Protein abundance in LPS plus IFN-γ-stimulated human THP-1 macrophages after a 2 h vehicle (DMSO) treatment (rows 1–325 of 5534)

PMA-differentiated THP-1 macrophages were stimulated with LPS and interferon-γ for 3 h, washed, and then incubated for 2 h in serum-free medium containing 0.1% DMSO, the vehicle for the thioesterase inhibitor Palmostatin B. Whole-cell lysates were measured by data-independent acquisition LC-MS/MS.

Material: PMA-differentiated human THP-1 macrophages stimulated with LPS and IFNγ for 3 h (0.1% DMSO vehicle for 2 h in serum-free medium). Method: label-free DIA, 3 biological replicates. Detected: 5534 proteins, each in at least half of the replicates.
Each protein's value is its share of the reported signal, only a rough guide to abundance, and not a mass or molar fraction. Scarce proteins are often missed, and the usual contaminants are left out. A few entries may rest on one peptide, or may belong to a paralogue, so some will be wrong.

ACTB (Actin, cytoplasmic 1): 28000 ppm; H2BC26 (Histone H2B type 3-B): 19000 ppm; H4C1 (Histone H4): 18000 ppm; CAP1 (Adenylyl cyclase-associated protein 1): 17000 ppm; H2AC25/H2AC6 (Histone H2A type 3): 17000 ppm; H2AC21 (Histone H2A type 2-B): 15000 ppm; H2BC15/H2BC12/H2BC5/… (Histone H2B type 1-N): 14000 ppm; H2AX (Histone H2AX): 12000 ppm; H3-3A (Histone H3.3): 12000 ppm; TMSB4X (Thymosin beta-4): 10000 ppm; PPIA (Peptidyl-prolyl cis-trans isomerase A): 6800 ppm; EEF1A1 (Elongation factor 1-alpha 1): 6300 ppm; ALDOA (Fructose-bisphosphate aldolase A): 6200 ppm; RPS27A (Ubiquitin-ribosomal protein eS31 fusion protein): 6000 ppm; H1-4 (Histone H1.4): 5900 ppm; ENO1 (Alpha-enolase): 5900 ppm; HSP90AA1 (Heat shock protein HSP 90-alpha): 5800 ppm; PKM (Pyruvate kinase PKM): 5100 ppm; H1-5 (Histone H1.5): 4900 ppm; CA2 (Carbonic anhydrase 2): 4600 ppm; TXN (Thioredoxin): 4500 ppm; CFL1 (Cofilin-1): 4500 ppm; PFN1 (Profilin-1): 4500 ppm; PTMA (Prothymosin alpha): 4300 ppm; LGALS1 (Galectin-1): 4300 ppm; S100A9 (Protein S100-A9): 4200 ppm.
TUBA4A (Tubulin alpha-4A chain): 4100 ppm; LDHA (L-lactate dehydrogenase A chain): 4000 ppm; TUBB6 (Tubulin beta-6 chain): 4000 ppm; HSPA8 (Heat shock cognate 71 kDa protein): 4000 ppm; GAPDH (Glyceraldehyde-3-phosphate dehydrogenase): 3900 ppm; HSPA5 (Endoplasmic reticulum chaperone BiP): 3900 ppm; HNRNPA2B1 (Heterogeneous nuclear ribonucleoproteins A2/B1): 3800 ppm; CALR (Calreticulin): 3700 ppm; HSP90AB1 (Heat shock protein HSP 90-beta): 3700 ppm; S100A8 (Protein S100-A8): 3600 ppm; SOD2 (Superoxide dismutase [Mn], mitochondrial): 3500 ppm; VIM (Vimentin): 3500 ppm; CALM1/CALM2/CALM3 (Calmodulin-1): 3500 ppm; P4HB (Protein disulfide-isomerase): 3400 ppm; NPM1 (Nucleophosmin): 3400 ppm; PPIB (Peptidyl-prolyl cis-trans isomerase B): 3300 ppm; HSPD1 (60 kDa heat shock protein, mitochondrial): 3300 ppm; PPT1 (Palmitoyl-protein thioesterase 1): 3200 ppm; LCP1 (Plastin-2): 3200 ppm; S100A6 (Protein S100-A6): 3200 ppm; PGK1 (Phosphoglycerate kinase 1): 3100 ppm; HSPE1 (10 kDa heat shock protein, mitochondrial): 3100 ppm; HNRNPA1L2 (Heterogeneous nuclear ribonucleoprotein A1-like 2): 3000 ppm; YWHAZ (14-3-3 protein zeta/delta): 3000 ppm; TUBB (Tubulin beta chain): 2900 ppm; FABP5 (Fatty acid-binding protein 5): 2700 ppm.
TPM4 (Tropomyosin alpha-4 chain): 2700 ppm; TUBA1C (Tubulin alpha-1C chain): 2700 ppm; HSP90B1 (Endoplasmin): 2700 ppm; TAGLN2 (Transgelin-2): 2600 ppm; RPLP2 (Large ribosomal subunit protein P2): 2600 ppm; CTSD (Cathepsin D): 2500 ppm; TMSB10 (Thymosin beta-10): 2500 ppm; MSN (Moesin): 2500 ppm; HMGA1 (High mobility group protein HMG-I/HMG-Y): 2300 ppm; LDHB (L-lactate dehydrogenase B chain): 2300 ppm; S100A11 (Protein S100-A11): 2300 ppm; S100A4 (Protein S100-A4): 2200 ppm; RAN (GTP-binding nuclear protein Ran): 2200 ppm; GSN (Gelsolin): 2200 ppm; CLIC1 (Chloride intracellular channel protein 1): 2100 ppm; ATP5F1A (ATP synthase F(1) complex subunit alpha, mitochondrial): 2100 ppm; PDIA3 (Protein disulfide-isomerase A3): 2100 ppm; HNRNPD (Heterogeneous nuclear ribonucleoprotein D0): 2000 ppm; ITGB2 (Integrin beta-2): 2000 ppm; HSPB1 (Heat shock protein beta-1): 2000 ppm; PDIA6 (Protein disulfide-isomerase A6): 2000 ppm; STXBP3 (Syntaxin-binding protein 3): 2000 ppm; ANXA2 (Annexin A2): 2000 ppm; TUBB4A (Tubulin beta-4A chain): 2000 ppm; PRDX1 (Peroxiredoxin-1): 2000 ppm; ATP5F1B (ATP synthase F(1) complex subunit beta, mitochondrial): 2000 ppm.
CANX (Calnexin): 2000 ppm; HNRNPA1 (Heterogeneous nuclear ribonucleoprotein A1): 1900 ppm; MIF (Macrophage migration inhibitory factor): 1900 ppm; IARS1 (Isoleucine--tRNA ligase, cytoplasmic): 1900 ppm; ANXA5 (Annexin A5): 1900 ppm; HNRNPU (Heterogeneous nuclear ribonucleoprotein U): 1900 ppm; ACTR2 (Actin-related protein 2): 1800 ppm; NME1 (Nucleoside diphosphate kinase A): 1800 ppm; MDH1 (Malate dehydrogenase, cytoplasmic): 1800 ppm; HNRNPC (Heterogeneous nuclear ribonucleoproteins C1/C2): 1800 ppm; RPS20 (Small ribosomal subunit protein uS10): 1800 ppm; NCL (Nucleolin): 1800 ppm; YWHAG (14-3-3 protein gamma): 1700 ppm; VDAC1 (Non-selective voltage-gated ion channel VDAC1): 1700 ppm; PTBP1 (Polypyrimidine tract-binding protein 1): 1700 ppm; CAPG (Macrophage-capping protein): 1700 ppm; MACROH2A1 (Core histone macro-H2A.1): 1700 ppm; LMNA (Prelamin-A/C): 1700 ppm; ARHGDIB (Rho GDP-dissociation inhibitor 2): 1700 ppm; RPS8 (Small ribosomal subunit protein eS8): 1600 ppm; RPL29 (Large ribosomal subunit protein eL29): 1600 ppm; WARS1 (Tryptophan--tRNA ligase, cytoplasmic): 1600 ppm; RPS28 (Small ribosomal subunit protein eS28): 1600 ppm; DBI (Acyl-CoA-binding protein): 1600 ppm; MYH9 (Myosin-9): 1600 ppm; GLO1 (Lactoylglutathione lyase): 1600 ppm.
CDC37 (Hsp90 co-chaperone Cdc37): 1600 ppm; MYL6 (Myosin light polypeptide 6): 1600 ppm; RPL5 (Large ribosomal subunit protein uL18): 1600 ppm; SH3BGRL3 (SH3 domain-binding glutamic acid-rich-like protein 3): 1500 ppm; RPL6 (Large ribosomal subunit protein eL6): 1500 ppm; ANXA1 (Annexin A1): 1500 ppm; MDH2 (Malate dehydrogenase, mitochondrial): 1500 ppm; GSTP1 (Glutathione S-transferase P): 1500 ppm; GPI (Glucose-6-phosphate isomerase): 1500 ppm; TPI1 (Triosephosphate isomerase): 1400 ppm; RPS19 (Small ribosomal subunit protein eS19): 1400 ppm; HNRNPA3 (Heterogeneous nuclear ribonucleoprotein A3): 1400 ppm; FABP4 (Fatty acid-binding protein, adipocyte): 1400 ppm; RAP1A (Ras-related protein Rap-1A): 1400 ppm; EEF2 (Elongation factor 2): 1400 ppm; RPL4 (Large ribosomal subunit protein uL4): 1400 ppm; HNRNPK (Heterogeneous nuclear ribonucleoprotein K): 1400 ppm; RPL23A (Large ribosomal subunit protein uL23): 1400 ppm; HMGB1 (High mobility group protein B1): 1400 ppm; ARPC3 (Actin-related protein 2/3 complex subunit 3): 1400 ppm; EEF1B2 (Elongation factor 1-beta): 1400 ppm; RPL27A (Large ribosomal subunit protein uL15): 1400 ppm; ERP29 (Endoplasmic reticulum resident protein 29): 1400 ppm; HMGB2 (High mobility group protein B2): 1400 ppm; ARPC5 (Actin-related protein 2/3 complex subunit 5): 1300 ppm; RPS25 (Small ribosomal subunit protein eS25): 1300 ppm.
RPL12 (Large ribosomal subunit protein uL11): 1300 ppm; RPL35 (Large ribosomal subunit protein uL29): 1300 ppm; ARPC1B (Actin-related protein 2/3 complex subunit 1B): 1300 ppm; SOD1 (Superoxide dismutase [Cu-Zn]): 1300 ppm; RPL7A (Large ribosomal subunit protein eL8): 1300 ppm; PRDX4 (Peroxiredoxin-4): 1300 ppm; ANXA6 (Annexin A6): 1200 ppm; YWHAB (14-3-3 protein beta/alpha): 1200 ppm; TAF15 (TATA-binding protein-associated factor 2N): 1200 ppm; RPL18 (Large ribosomal subunit protein eL18): 1200 ppm; ARPC4 (Actin-related protein 2/3 complex subunit 4): 1200 ppm; RPS3A (Small ribosomal subunit protein eS1): 1200 ppm; RPLP0 (Large ribosomal subunit protein uL10): 1200 ppm; YBX1 (Y-box-binding protein 1): 1200 ppm; STMN1 (Stathmin): 1200 ppm; LASP1 (LIM and SH3 domain protein 1): 1200 ppm; RPL11 (Large ribosomal subunit protein uL5): 1200 ppm; RPL10A (Large ribosomal subunit protein uL1): 1200 ppm; PGD (6-phosphogluconate dehydrogenase, decarboxylating): 1200 ppm; XRCC5 (X-ray repair cross-complementing protein 5): 1200 ppm; PRKCSH (Glucosidase 2 subunit beta): 1200 ppm; RPL31 (Large ribosomal subunit protein eL31): 1200 ppm; HNRNPH1 (Heterogeneous nuclear ribonucleoprotein H): 1100 ppm; RPS2 (Small ribosomal subunit protein uS5): 1100 ppm; HNRNPM (Heterogeneous nuclear ribonucleoprotein M): 1100 ppm; RPL24 (Large ribosomal subunit protein eL24): 1100 ppm.
YWHAE (14-3-3 protein epsilon): 1100 ppm; TALDO1 (Transaldolase): 1100 ppm; PRDX2 (Peroxiredoxin-2): 1100 ppm; CCT7 (T-complex protein 1 subunit eta): 1100 ppm; RPL23 (Large ribosomal subunit protein uL14): 1100 ppm; NUCKS1 (Nuclear ubiquitous casein and cyclin-dependent kinase substrate 1): 1100 ppm; ACTN4 (Alpha-actinin-4): 1100 ppm; TPP1 (Tripeptidyl-peptidase 1): 1100 ppm; GANAB (Neutral alpha-glucosidase AB): 1100 ppm; ARPC2 (Actin-related protein 2/3 complex subunit 2): 1000 ppm; EEF1D (Elongation factor 1-delta): 1000 ppm; ARHGDIA (Rho GDP-dissociation inhibitor 1): 1000 ppm; FAU (Ubiquitin-like FUBI-ribosomal protein eS30 fusion protein): 1000 ppm; RACK1 (Small ribosomal subunit protein RACK1): 1000 ppm; RPS12 (Small ribosomal subunit protein eS12): 1000 ppm; RPL17 (Large ribosomal subunit protein uL22): 1000 ppm; OLA1 (Obg-like ATPase 1): 1000 ppm; RPS4X (Small ribosomal subunit protein eS4, X isoform): 1000 ppm; ACTR3 (Actin-related protein 3): 1000 ppm; SUMO3 (Small ubiquitin-related modifier 3): 1000 ppm; HDGF (Hepatoma-derived growth factor): 990 ppm; RAC2 (Ras-related C3 botulinum toxin substrate 2): 990 ppm; EIF5A (Eukaryotic translation initiation factor 5A-1): 980 ppm; RPL3 (Large ribosomal subunit protein uL3): 970 ppm; HSPA9 (Stress-70 protein, mitochondrial): 970 ppm; RPS11 (Small ribosomal subunit protein uS17): 960 ppm.
RPL21 (Large ribosomal subunit protein eL21): 960 ppm; ESD (S-formylglutathione hydrolase): 960 ppm; NAP1L4 (Nucleosome assembly protein 1-like 4): 950 ppm; CSTB (Cystatin-B): 940 ppm; PDIA4 (Protein disulfide-isomerase A4): 940 ppm; SYNCRIP (Heterogeneous nuclear ribonucleoprotein Q): 930 ppm; PARK7 (Parkinson disease protein 7): 930 ppm; SUB1 (Activated RNA polymerase II transcriptional coactivator p15): 930 ppm; ERH (Enhancer of rudimentary homolog): 930 ppm; ACTN1 (Alpha-actinin-1): 930 ppm; SQOR (Sulfide:quinone oxidoreductase, mitochondrial): 930 ppm; RPL28 (Large ribosomal subunit protein eL28): 920 ppm; RPL9 (Large ribosomal subunit protein uL6): 920 ppm; IDH2 (Isocitrate dehydrogenase [NADP], mitochondrial): 920 ppm; DDX5 (Probable ATP-dependent RNA helicase DDX5): 920 ppm; TPT1 (Translationally-controlled tumor protein): 920 ppm; AK2 (Adenylate kinase 2, mitochondrial): 920 ppm; RPL7 (Large ribosomal subunit protein uL30): 920 ppm; TUFM (Elongation factor Tu, mitochondrial): 920 ppm; HNRNPL (Heterogeneous nuclear ribonucleoprotein L): 910 ppm; TKT (Transketolase): 910 ppm; RPS3 (Small ribosomal subunit protein uS3): 910 ppm; RPSA (Small ribosomal subunit protein uS2): 900 ppm; SP100 (Nuclear autoantigen Sp-100): 900 ppm; RPL8 (Large ribosomal subunit protein uL2): 900 ppm; HINT1 (Adenosine 5'-monophosphoramidase HINT1): 900 ppm.
NME2 (Nucleoside diphosphate kinase B): 890 ppm; CAPZA1 (F-actin-capping protein subunit alpha-1): 890 ppm; C11orf98 (Uncharacterized protein C11orf98): 880 ppm; WDR1 (WD repeat-containing protein 1): 880 ppm; RPL18A (Large ribosomal subunit protein eL20): 870 ppm; NAP1L1 (Nucleosome assembly protein 1-like 1): 870 ppm; CCT3 (T-complex protein 1 subunit gamma): 870 ppm; PNP (Purine nucleoside phosphorylase): 860 ppm; HNRNPDL (Heterogeneous nuclear ribonucleoprotein D-like): 850 ppm; STIP1 (Stress-induced-phosphoprotein 1): 850 ppm; TXNDC12 (Thioredoxin domain-containing protein 12): 850 ppm; HEXB (Beta-hexosaminidase subunit beta): 850 ppm; RPS15A (Small ribosomal subunit protein uS8): 840 ppm; KHDRBS1 (KH domain-containing, RNA-binding, signal transduction-associated protein 1): 830 ppm; XRCC6 (X-ray repair cross-complementing protein 6): 830 ppm; RPL13A (Large ribosomal subunit protein uL13): 830 ppm; TUBB4B (Tubulin beta-4B chain): 830 ppm; NONO (Non-POU domain-containing octamer-binding protein): 820 ppm; GNAI2 (Guanine nucleotide-binding protein G(i) subunit alpha-2): 820 ppm; BANF1 (Barrier-to-autointegration factor): 820 ppm; CCT6A (T-complex protein 1 subunit zeta): 820 ppm; RPL22 (Large ribosomal subunit protein eL22): 820 ppm; CAPZB (F-actin-capping protein subunit beta): 810 ppm; RBMX (RNA-binding motif protein, X chromosome): 810 ppm; RPL13 (Large ribosomal subunit protein eL13): 810 ppm; PTGES3 (Prostaglandin E synthase 3): 810 ppm.
RPS21 (Small ribosomal subunit protein eS21): 810 ppm; H1-0 (Histone H1.0): 800 ppm; FSCN1 (Fascin): 800 ppm; RPS27 (Small ribosomal subunit protein eS27): 790 ppm; IL4I1 (L-amino-acid oxidase): 790 ppm; LARP1 (La-related protein 1): 780 ppm; CS (Citrate synthase, mitochondrial): 780 ppm; CLTC (Clathrin heavy chain 1): 770 ppm; TLN1 (Talin-1): 770 ppm; SRSF6 (Serine/arginine-rich splicing factor 6): 760 ppm; CDC42 (Cell division control protein 42 homolog): 760 ppm; GPX1 (Glutathione peroxidase 1): 760 ppm; ARL8A (ADP-ribosylation factor-like protein 8A): 750 ppm; EEF1G (Elongation factor 1-gamma): 750 ppm; RPS13 (Small ribosomal subunit protein uS15): 750 ppm; SET (Protein SET): 750 ppm; CCT8 (T-complex protein 1 subunit theta): 750 ppm; EIF4A1 (Eukaryotic initiation factor 4A-I): 740 ppm; VDAC3 (Non-selective voltage-gated ion channel VDAC3): 740 ppm; CCT2 (T-complex protein 1 subunit beta): 730 ppm; RPS9 (Small ribosomal subunit protein uS4): 730 ppm; RPL19 (Large ribosomal subunit protein eL19): 730 ppm; HCLS1 (Hematopoietic lineage cell-specific protein): 730 ppm; SNRPD2 (Small nuclear ribonucleoprotein Sm D2): 730 ppm; NPC2 (NPC intracellular cholesterol transporter 2): 720 ppm; YWHAQ (14-3-3 protein theta): 720 ppm.
MARCKS (Myristoylated alanine-rich C-kinase substrate): 720 ppm; SLC25A3 (Solute carrier family 25 member 3): 720 ppm; PRDX6 (Peroxiredoxin-6): 710 ppm; RPL14 (Large ribosomal subunit protein eL14): 700 ppm; SRSF3 (Serine/arginine-rich splicing factor 3): 700 ppm; PEBP1 (Phosphatidylethanolamine-binding protein 1): 700 ppm; TCP1 (T-complex protein 1 subunit alpha): 690 ppm; DDT (D-dopachrome decarboxylase): 690 ppm; ANP32A (Acidic leucine-rich nuclear phosphoprotein 32 family member A): 680 ppm; MTPN (Myotrophin): 680 ppm; PARP1 (Poly [ADP-ribose] polymerase 1): 670 ppm; CTSZ (Cathepsin Z): 670 ppm; SRC (Proto-oncogene tyrosine-protein kinase Src): 670 ppm; LMNB1 (Lamin-B1): 670 ppm; RAP1B (Ras-related protein Rap-1b): 660 ppm; SFPQ (Splicing factor, proline- and glutamine-rich): 660 ppm; PSMA6 (Proteasome subunit alpha type-6): 660 ppm; AHCY (Adenosylhomocysteinase): 650 ppm; PSME1 (Proteasome activator complex subunit 1): 650 ppm; PCBP1 (Poly(rC)-binding protein 1): 650 ppm; CCT4 (T-complex protein 1 subunit delta): 650 ppm; PSMA5 (Proteasome subunit alpha type-5): 650 ppm; TPD52L2 (Tumor protein D54): 650 ppm; RPL26 (Large ribosomal subunit protein uL24): 650 ppm; AHNAK (Neuroblast differentiation-associated protein AHNAK): 650 ppm; PRDX3 (Thioredoxin-dependent peroxide reductase, mitochondrial): 640 ppm.
RPL27 (Large ribosomal subunit protein eL27): 640 ppm; HYOU1 (Hypoxia up-regulated protein 1): 640 ppm; PSMA7 (Proteasome subunit alpha type-7): 630 ppm; GDI2 (Rab GDP dissociation inhibitor beta): 630 ppm; SLC25A6 (ADP/ATP translocase 3): 620 ppm; RPS4Y1 (Small ribosomal subunit protein eS4, Y isoform 1): 620 ppm; CCT5 (T-complex protein 1 subunit epsilon): 620 ppm; RPS23 (Small ribosomal subunit protein uS12): 620 ppm; ZYX (Zyxin): 610 ppm; ALYREF (THO complex subunit 4): 610 ppm; SEC22B (Vesicle-trafficking protein SEC22b): 610 ppm; API5 (Apoptosis inhibitor 5): 610 ppm; ST13 (Hsc70-interacting protein): 600 ppm; RPS18 (Small ribosomal subunit protein uS13): 590 ppm; EFHD2 (EF-hand domain-containing protein D2): 580 ppm; PSME2 (Proteasome activator complex subunit 2): 580 ppm; PPP2R1A (Serine/threonine-protein phosphatase 2A 65 kDa regulatory subunit A alpha isoform): 580 ppm; AIF1 (Allograft inflammatory factor 1): 580 ppm; RANBP1 (Ran-specific GTPase-activating protein): 580 ppm; TMED10 (Transmembrane emp24 domain-containing protein 10): 580 ppm; NACA (Nascent polypeptide-associated complex subunit alpha, muscle-specific form): 580 ppm; RPL34 (Large ribosomal subunit protein eL34): 570 ppm; RUVBL1 (RuvB-like 1): 570 ppm; ANPEP (Aminopeptidase N): 570 ppm; RPL39/RPL39P5 (Large ribosomal subunit protein eL39): 570 ppm; RAB5C (Ras-related protein Rab-5C): 570 ppm.
PA2G4 (Proliferation-associated protein 2G4): 570 ppm; SERBP1 (SERPINE1 mRNA-binding protein 1): 560 ppm; ILF2 (Interleukin enhancer-binding factor 2): 560 ppm; HSPA7 (Putative heat shock 70 kDa protein 7): 560 ppm; QPRT (Nicotinate-nucleotide pyrophosphorylase [carboxylating]): 560 ppm; ARF1 (ADP-ribosylation factor 1): 550 ppm; MYL12B/MYL12A (Myosin regulatory light chain 12B): 550 ppm; SRP14 (Signal recognition particle 14 kDa protein): 550 ppm; RAB14 (Ras-related protein Rab-14): 550 ppm; RPN2 (Dolichyl-diphosphooligosaccharide--protein glycosyltransferase subunit 2): 550 ppm; RPL36A (Large ribosomal subunit protein eL42): 550 ppm; CAT (Catalase): 550 ppm; ILF3 (Interleukin enhancer-binding factor 3): 540 ppm.

Histones, actin, glycolytic enzymes, chaperones and the S100A8/S100A9 alarmins dominate the top of the list. Histone prominence partly reflects extraction and detection efficiency in this workflow.